**Eukaryotic initiation factor 4A-III (I79_014171) in Cricetulus griseus [G3HTE6]**

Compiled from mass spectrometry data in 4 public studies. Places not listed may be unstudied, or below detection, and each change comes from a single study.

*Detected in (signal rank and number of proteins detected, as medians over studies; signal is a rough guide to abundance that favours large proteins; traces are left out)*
- CHO-K1GS cells	rank 240 of 4700 (1 study)
- CHO-K1 cells	rank 360 of 4400 (3 studies, 350 to 470)

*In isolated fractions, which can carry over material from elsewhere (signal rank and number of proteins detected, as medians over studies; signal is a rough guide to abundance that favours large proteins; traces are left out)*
- CHO cells, subcellular fractions pooled	rank 1000 of 4600 (1 study)